Title: Leu-Val

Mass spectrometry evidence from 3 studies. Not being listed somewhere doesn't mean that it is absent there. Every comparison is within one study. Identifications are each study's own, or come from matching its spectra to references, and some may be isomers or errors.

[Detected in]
  cecal contents (Mus musculus)  1 study
  cecal contents (Mus musculus with Eggerthella lenta)  1 study
  large intestine contents (Mus musculus)  1 study
  large intestine contents (Mus musculus with Eggerthella lenta)  1 study
  small intestine contents (Mus musculus)  1 study
  small intestine contents (Mus musculus with Eggerthella lenta)  1 study
  feces (Mus musculus)  1 study
  small intestine lumen (microbial community with Homo sapiens)  1 study
  stool (microbial community with Homo sapiens)  1 study